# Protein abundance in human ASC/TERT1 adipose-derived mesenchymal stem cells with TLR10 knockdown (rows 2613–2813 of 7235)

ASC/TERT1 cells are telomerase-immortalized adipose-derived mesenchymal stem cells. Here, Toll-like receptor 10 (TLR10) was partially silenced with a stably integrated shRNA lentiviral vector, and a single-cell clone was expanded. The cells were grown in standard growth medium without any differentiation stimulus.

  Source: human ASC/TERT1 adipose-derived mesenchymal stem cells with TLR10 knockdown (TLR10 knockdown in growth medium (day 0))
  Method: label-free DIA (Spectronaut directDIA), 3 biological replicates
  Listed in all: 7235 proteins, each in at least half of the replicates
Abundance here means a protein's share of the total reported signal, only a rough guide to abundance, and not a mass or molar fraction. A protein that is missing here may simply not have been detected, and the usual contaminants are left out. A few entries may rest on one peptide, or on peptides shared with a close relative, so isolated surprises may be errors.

| rank | symbol | protein id | name | amount (ppm) |
| --- | --- | --- | --- | --- |
| 2613 | VPS11 | Q9H270 | Vacuolar protein sorting-associated protein 11 homolog | 32 |
| 2614 | NOL10 | Q9BSC4 | Nucleolar protein 10 | 32 |
| 2615 | HBS1L | Q9Y450 | HBS1-like protein | 32 |
| 2616 | VRK1 | Q99986 | Serine/threonine-protein kinase VRK1 | 32 |
| 2617 | BUB1 | O43683 | Mitotic checkpoint serine/threonine-protein kinase BUB1 | 32 |
| 2618 | MCM3AP | O60318 | Germinal-center associated nuclear protein | 32 |
| 2619 | MRPL10 | Q7Z7H8 | Large ribosomal subunit protein uL10m | 32 |
| 2620 | APOD | P05090 | Apolipoprotein D | 32 |
| 2621 | PRKAG1 | P54619 | 5'-AMP-activated protein kinase subunit gamma-1 | 32 |
| 2622 | SERF2 | P84101 | Small EDRK-rich factor 2 | 32 |
| 2623 | EVL | Q9UI08 | Ena/VASP-like protein | 32 |
| 2624 | NUDCD2 | Q8WVJ2 | NudC domain-containing protein 2 | 32 |
| 2625 | PPP1R21 | Q6ZMI0 | Protein phosphatase 1 regulatory subunit 21 | 32 |
| 2626 | FMNL3 | Q8IVF7 | Formin-like protein 3 | 32 |
| 2627 | FAP | Q12884 | Prolyl endopeptidase FAP | 32 |
| 2628 | EVA1A | Q9H8M9 | Protein eva-1 homolog A | 32 |
| 2629 | MAP2K2 | P36507 | Dual specificity mitogen-activated protein kinase kinase 2 | 32 |
| 2630 | NDUFAF7 | Q7L592 | Protein arginine methyltransferase NDUFAF7, mitochondrial | 32 |
| 2631 | UBXN7 | O94888 | UBX domain-containing protein 7 | 32 |
| 2632 | EMC2 | Q15006 | ER membrane protein complex subunit 2 | 32 |
| 2633 | ZC3H15 | Q8WU90 | Zinc finger CCCH domain-containing protein 15 | 32 |
| 2634 | NME3 | Q13232 | Nucleoside diphosphate kinase 3 | 32 |
| 2635 | ECM1 | Q16610 | Extracellular matrix protein 1 | 31 |
| 2636 | SPAG7 | O75391 | Sperm-associated antigen 7 | 31 |
| 2637 | TSC22D4 | Q9Y3Q8 | TSC22 domain family protein 4 | 31 |
| 2638 | H1-1 | Q02539 | Histone H1.1 | 31 |
| 2639 | VPS18 | Q9P253 | Vacuolar protein sorting-associated protein 18 homolog | 31 |
| 2640 | PRODH2 | Q9UF12 | Hydroxyproline dehydrogenase | 31 |
| 2641 | FIP1L1 | Q6UN15 | Pre-mRNA 3'-end-processing factor FIP1 | 31 |
| 2642 | GRN | P28799 | Progranulin | 31 |
| 2643 | SPCS1 | Q9Y6A9 | Signal peptidase complex subunit 1 | 31 |
| 2644 | GEMIN7 | Q9H840 | Gem-associated protein 7 | 31 |
| 2645 | THOC1 | Q96FV9 | THO complex subunit 1 | 31 |
| 2646 | HSDL1 | Q3SXM5 | Inactive hydroxysteroid dehydrogenase-like protein 1 | 31 |
| 2647 | EXOC4 | Q96A65 | Exocyst complex component 4 | 31 |
| 2648 | SPART | Q8N0X7 | Spartin | 31 |
| 2649 | OXSM | Q9NWU1 | 3-oxoacyl-[acyl-carrier-protein] synthase, mitochondrial | 31 |
| 2650 | THOC2 | Q8NI27 | THO complex subunit 2 | 31 |
| 2651 | DNMBP | Q6XZF7 | Dynamin-binding protein | 31 |
| 2652 | NADK2 | Q4G0N4 | NAD kinase 2, mitochondrial | 31 |
| 2653 | SMC6 | Q96SB8 | Structural maintenance of chromosomes protein 6 | 31 |
| 2654 | GTPBP4 | Q9BZE4 | GTP-binding protein 4 | 31 |
| 2655 | NIP7 | Q9Y221 | 60S ribosome subunit biogenesis protein NIP7 homolog | 31 |
| 2656 | GGACT | Q9BVM4 | Gamma-glutamylaminecyclotransferase | 31 |
| 2657 | STAT5A | P42229 | Signal transducer and activator of transcription 5A | 31 |
| 2658 | PDPR | Q8NCN5 | Pyruvate dehydrogenase phosphatase regulatory subunit, mitochondrial | 31 |
| 2659 | INF2 | Q27J81 | Inverted formin-2 | 31 |
| 2660 | CIAO1 | O76071 | Probable cytosolic iron-sulfur protein assembly protein CIAO1 | 31 |
| 2661 | NUP50 | Q9UKX7 | Nuclear pore complex protein Nup50 | 31 |
| 2662 | POGLUT1 | Q8NBL1 | Protein O-glucosyltransferase 1 | 31 |
| 2663 | ZNF428 | Q96B54 | Zinc finger protein 428 | 31 |
| 2664 | WIPI2 | Q9Y4P8 | WD repeat domain phosphoinositide-interacting protein 2 | 31 |
| 2665 | STUB1 | Q9UNE7 | E3 ubiquitin-protein ligase CHIP | 31 |
| 2666 | NEMF | O60524 | Ribosome quality control complex subunit NEMF | 31 |
| 2667 | RNF2 | Q99496 | E3 ubiquitin-protein ligase RING2 | 31 |
| 2668 | RABGGTB | P53611 | Geranylgeranyl transferase type-2 subunit beta | 31 |
| 2669 | SURF4 | O15260 | Surfeit locus protein 4 | 31 |
| 2670 | TIMP3 | P35625 | Metalloproteinase inhibitor 3 | 31 |
| 2671 | UCHL3 | P15374 | Ubiquitin carboxyl-terminal hydrolase isozyme L3 | 31 |
| 2672 | SMPD1 | P17405 | Sphingomyelin phosphodiesterase | 31 |
| 2673 | PPM1G | O15355 | Protein phosphatase 1G | 31 |
| 2674 | GOLGA2 | Q08379 | Golgin subfamily A member 2 | 31 |
| 2675 | NAGLU | P54802 | Alpha-N-acetylglucosaminidase | 31 |
| 2676 | IFT25 | Q9Y547 | Intraflagellar transport protein 25 homolog | 31 |
| 2677 | MRPS17 | Q9Y2R5 | Small ribosomal subunit protein uS17m | 31 |
| 2678 | DIMT1 | Q9UNQ2 | Dimethyladenosine transferase | 31 |
| 2679 | TOR1A | O14656 | Torsin-1A | 31 |
| 2680 | UBR1 | Q8IWV7 | E3 ubiquitin-protein ligase UBR1 | 31 |
| 2681 | LRP10 | Q7Z4F1 | Low-density lipoprotein receptor-related protein 10 | 31 |
| 2682 | FARP1 | Q9Y4F1 | FERM, ARHGEF and pleckstrin domain-containing protein 1 | 31 |
| 2683 | SEC23B | Q15437 | Protein transport protein Sec23B | 31 |
| 2684 | BAIAP2 | Q9UQB8 | BAR/IMD domain-containing adapter protein 2 | 31 |
| 2685 | SMPD4 | Q9NXE4 | Sphingomyelin phosphodiesterase 4 | 31 |
| 2686 | MAN2A1 | Q16706 | Alpha-mannosidase 2 | 31 |
| 2687 | COL5A2 | P05997 | Collagen alpha-2(V) chain | 31 |
| 2688 | GOLGA3 | Q08378 | Golgin subfamily A member 3 | 30 |
| 2689 | EMILIN1 | Q9Y6C2 | EMILIN-1 | 30 |
| 2690 | THOC7 | Q6I9Y2 | THO complex subunit 7 | 30 |
| 2691 | WNK1 | Q9H4A3 | Serine/threonine-protein kinase WNK1 | 30 |
| 2692 | PLEKHA5 | Q9HAU0 | Pleckstrin homology domain-containing family A member 5 | 30 |
| 2693 | GRIPAP1 | Q4V328 | GRIP1-associated protein 1 | 30 |
| 2694 | MECP2 | P51608 | Methyl-CpG-binding protein 2 | 30 |
| 2695 | UTP20 | O75691 | Small subunit processome component 20 homolog | 30 |
| 2696 | WDR44 | Q5JSH3 | WD repeat-containing protein 44 | 30 |
| 2697 | ABCF2 | Q9UG63 | ATP-binding cassette sub-family F member 2 | 30 |
| 2698 | ERC1 | Q8IUD2 | ELKS/Rab6-interacting/CAST family member 1 | 30 |
| 2699 | STX18 | Q9P2W9 | Syntaxin-18 | 30 |
| 2700 | NEK7 | Q8TDX7 | Serine/threonine-protein kinase Nek7 | 30 |
| 2701 | CARS2 | Q9HA77 | Probable cysteine--tRNA ligase, mitochondrial | 30 |
| 2702 | MCMBP | Q9BTE3 | Mini-chromosome maintenance complex-binding protein | 30 |
| 2703 | ARFIP1 | P53367 | Arfaptin-1 | 30 |
| 2704 | RGS10 | O43665 | Regulator of G-protein signaling 10 | 30 |
| 2705 | TRAPPC1 | Q9Y5R8 | Trafficking protein particle complex subunit 1 | 30 |
| 2706 | CCDC86 | Q9H6F5 | Coiled-coil domain-containing protein 86 | 30 |
| 2707 | PDGFRA | P16234 | Platelet-derived growth factor receptor alpha | 30 |
| 2708 | OTULIN | Q96BN8 | Ubiquitin thioesterase otulin | 30 |
| 2709 | TMEM115 | Q12893 | Transmembrane protein 115 | 30 |
| 2710 | SMARCB1 | Q12824 | SWI/SNF-related matrix-associated actin-dependent regulator of chromatin subfamily B member 1 | 30 |
| 2711 | DOCK5 | Q9H7D0 | Dedicator of cytokinesis protein 5 | 30 |
| 2712 | OSGEP | Q9NPF4 | tRNA N6-adenosine threonylcarbamoyltransferase | 30 |
| 2713 | AFG2A | Q8NB90 | ATPase family gene 2 protein homolog A | 30 |
| 2714 | TAB1 | Q15750 | TGF-beta-activated kinase 1 and MAP3K7-binding protein 1 | 30 |
| 2715 | ANO6 | Q4KMQ2 | Anoctamin-6 | 30 |
| 2716 | RRAGC | Q9HB90 | Ras-related GTP-binding protein C | 30 |
| 2717 | RGCC | Q9H4X1 | Regulator of cell cycle RGCC | 30 |
| 2718 | TACC1 | O75410 | Transforming acidic coiled-coil-containing protein 1 | 30 |
| 2719 | MAN2B2 | Q9Y2E5 | Epididymis-specific alpha-mannosidase | 30 |
| 2720 | DNAJB12 | Q9NXW2 | DnaJ homolog subfamily B member 12 | 30 |
| 2721 | AAK1 | Q2M2I8 | AP2-associated protein kinase 1 | 30 |
| 2722 | MRPL2 | Q5T653 | Large ribosomal subunit protein uL2m | 30 |
| 2723 | CC2D2B | Q6DHV5 | Protein CC2D2B | 30 |
| 2724 | PPM1F | P49593 | Protein phosphatase 1F | 30 |
| 2725 | SHPK | Q9UHJ6 | Sedoheptulokinase | 30 |
| 2726 | VPS52 | Q8N1B4 | Vacuolar protein sorting-associated protein 52 homolog | 30 |
| 2727 | BICC1 | Q9H694 | Protein bicaudal C homolog 1 | 30 |
| 2728 | CLASP1 | Q7Z460 | CLIP-associating protein 1 | 30 |
| 2729 | NUBP2 | Q9Y5Y2 | Cytosolic Fe-S cluster assembly factor NUBP2 | 30 |
| 2730 | WBP11 | Q9Y2W2 | WW domain-binding protein 11 | 30 |
| 2731 | PTGR3 | Q8N4Q0 | Prostaglandin reductase 3 | 30 |
| 2732 | IFIT1 | P09914 | Antiviral innate immune response effector IFIT1 | 30 |
| 2733 | SELENOF | O60613 | Selenoprotein F | 30 |
| 2734 | EXOC2 | Q96KP1 | Exocyst complex component 2 | 30 |
| 2735 | UBA5 | Q9GZZ9 | Ubiquitin-like modifier-activating enzyme 5 | 30 |
| 2736 | ENDOG | Q14249 | Endonuclease G, mitochondrial | 30 |
| 2737 | PKN2 | Q16513 | Serine/threonine-protein kinase N2 | 29 |
| 2738 | ECSIT | Q9BQ95 | Evolutionarily conserved signaling intermediate in Toll pathway, mitochondrial | 29 |
| 2739 | GLS | O94925 | Glutaminase kidney isoform, mitochondrial | 29 |
| 2740 | VCPIP1 | Q96JH7 | Deubiquitinating protein VCPIP1 | 29 |
| 2741 | CARD16 | Q5EG05 | Caspase recruitment domain-containing protein 16 | 29 |
| 2742 | NCOA5 | Q9HCD5 | Nuclear receptor coactivator 5 | 29 |
| 2743 | ATG7 | O95352 | Ubiquitin-like modifier-activating enzyme ATG7 | 29 |
| 2744 | CD2BP2 | O95400 | CD2 antigen cytoplasmic tail-binding protein 2 | 29 |
| 2745 | C17orf75 | Q9HAS0 | Protein Njmu-R1 | 29 |
| 2746 | COASY | Q13057 | Bifunctional coenzyme A synthase | 29 |
| 2747 | VTI1B | Q9UEU0 | Vesicle transport through interaction with t-SNAREs homolog 1B | 29 |
| 2748 | ADCY3 | O60266 | Adenylate cyclase type 3 | 29 |
| 2749 | NXF1 | Q9UBU9 | Nuclear RNA export factor 1 | 29 |
| 2750 | PLAT | P00750 | Tissue-type plasminogen activator | 29 |
| 2751 | MACROH2A2 | Q9P0M6 | Core histone macro-H2A.2 | 29 |
| 2752 | ELOB | Q15370 | Elongin-B | 29 |
| 2753 | STX6 | O43752 | Syntaxin-6 | 29 |
| 2754 | DDX56 | Q9NY93 | Probable ATP-dependent RNA helicase DDX56 | 29 |
| 2755 | MMAB | Q96EY8 | Corrinoid adenosyltransferase MMAB | 29 |
| 2756 | STX4 | Q12846 | Syntaxin-4 | 29 |
| 2757 | UBXN4 | Q92575 | UBX domain-containing protein 4 | 29 |
| 2758 | PPP1R2 | P41236 | Protein phosphatase inhibitor 2 | 29 |
| 2759 | MRPL19 | P49406 | Large ribosomal subunit protein bL19m | 29 |
| 2760 | CFAP20 | Q9Y6A4 | Cilia- and flagella-associated protein 20 | 29 |
| 2761 | ARPP19 | P56211 | cAMP-regulated phosphoprotein 19 | 29 |
| 2762 | HDHD2 | Q9H0R4 | Haloacid dehalogenase-like hydrolase domain-containing protein 2 | 29 |
| 2763 | NHSL1 | Q5SYE7 | NHS-like protein 1 | 29 |
| 2764 | ARHGAP22 | Q7Z5H3 | Rho GTPase-activating protein 22 | 29 |
| 2765 | MAD2L1 | Q13257 | Mitotic spindle assembly checkpoint protein MAD2A | 29 |
| 2766 | NOL7 | Q9UMY1 | U3 small nucleolar RNA-associated protein NOL7 | 29 |
| 2767 | RER1 | O15258 | Protein RER1 | 29 |
| 2768 | PPP1R8 | Q12972 | Nuclear inhibitor of protein phosphatase 1 | 29 |
| 2769 | PTX3 | P26022 | Pentraxin-related protein PTX3 | 29 |
| 2770 | RPP25L | Q8N5L8 | Ribonuclease P protein subunit p25-like protein | 29 |
| 2771 | RFT1 | Q96AA3 | Man(5)GlcNAc(2)-PP-dolichol translocation protein RFT1 | 29 |
| 2772 | PPM1A | P35813 | Protein phosphatase 1A | 29 |
| 2773 | STRN3 | Q13033 | Striatin-3 | 29 |
| 2774 | NELFB | Q8WX92 | Negative elongation factor B | 29 |
| 2775 | UQCRQ | O14949 | Cytochrome b-c1 complex subunit 8 | 29 |
| 2776 | NUDT16 | Q96DE0 | U8 snoRNA-decapping enzyme | 29 |
| 2777 | CRELD2 | Q6UXH1 | Protein disulfide isomerase CRELD2 | 29 |
| 2778 | BCL10 | O95999 | B-cell lymphoma/leukemia 10 | 29 |
| 2779 | RBMS1 | P29558 | RNA-binding motif, single-stranded-interacting protein 1 | 29 |
| 2780 | MAVS | Q7Z434 | Mitochondrial antiviral-signaling protein | 29 |
| 2781 | SSU72 | Q9NP77 | RNA polymerase II subunit A C-terminal domain phosphatase SSU72 | 29 |
| 2782 | CREB1 | P16220 | Cyclic AMP-responsive element-binding protein 1 | 29 |
| 2783 | TM9SF3 | Q9HD45 | Transmembrane 9 superfamily member 3 | 29 |
| 2784 | RP2 | O75695 | Protein XRP2 | 29 |
| 2785 | FAS | P25445 | Tumor necrosis factor receptor superfamily member 6 | 29 |
| 2786 | CPS1 | P31327 | Carbamoyl-phosphate synthase [ammonia], mitochondrial | 29 |
| 2787 | RBM26 | Q5T8P6 | RNA-binding protein 26 | 29 |
| 2788 | SLC17A5 | Q9NRA2 | Sialin | 29 |
| 2789 | SLC27A1 | Q6PCB7 | Long-chain fatty acid transport protein 1 | 29 |
| 2790 | MRPL21 | Q7Z2W9 | Large ribosomal subunit protein bL21m | 29 |
| 2791 | CCDC22 | O60826 | Coiled-coil domain-containing protein 22 | 29 |
| 2792 | RPP30 | P78346 | Ribonuclease P protein subunit p30 | 29 |
| 2793 | SYNGR1 | O43759 | Synaptogyrin-1 | 29 |
| 2794 | CBX5 | P45973 | Chromobox protein homolog 5 | 29 |
| 2795 | TRIM2 | Q9C040 | Tripartite motif-containing protein 2 | 29 |
| 2796 | NDUFC2 | O95298 | NADH dehydrogenase [ubiquinone] 1 subunit C2 | 29 |
| 2797 | PPP1R9B | Q96SB3 | Neurabin-2 | 29 |
| 2798 | RTCA | O00442 | RNA 3'-terminal phosphate cyclase | 29 |
| 2799 | NCAPH | Q15003 | Condensin complex subunit 2 | 29 |
| 2800 | DDB2 | Q92466 | DNA damage-binding protein 2 | 28 |
| 2801 | ANKRD17 | O75179 | Ankyrin repeat domain-containing protein 17 | 28 |
| 2802 | EMC6 | Q9BV81 | ER membrane protein complex subunit 6 | 28 |
| 2803 | MRPL28 | Q13084 | Large ribosomal subunit protein bL28m | 28 |
| 2804 | EIF1B | O60739 | Eukaryotic translation initiation factor 1b | 28 |
| 2805 | TBC1D5 | Q92609 | TBC1 domain family member 5 | 28 |
| 2806 | WDR43 | Q15061 | WD repeat-containing protein 43 | 28 |
| 2807 | SAAL1 | Q96ER3 | Protein SAAL1 | 28 |
| 2808 | PHIP | Q8WWQ0 | PH-interacting protein | 28 |
| 2809 | CHD1L | Q86WJ1 | Chromodomain-helicase-DNA-binding protein 1-like | 28 |
| 2810 | CLEC2B | Q92478 | C-type lectin domain family 2 member B | 28 |
| 2811 | TRPM4 | Q8TD43 | Transient receptor potential cation channel subfamily M member 4 | 28 |
| 2812 | AMDHD2 | Q9Y303 | N-acetylglucosamine-6-phosphate deacetylase | 28 |
| 2813 | POLR2A | P24928 | DNA-directed RNA polymerase II subunit RPB1 | 28 |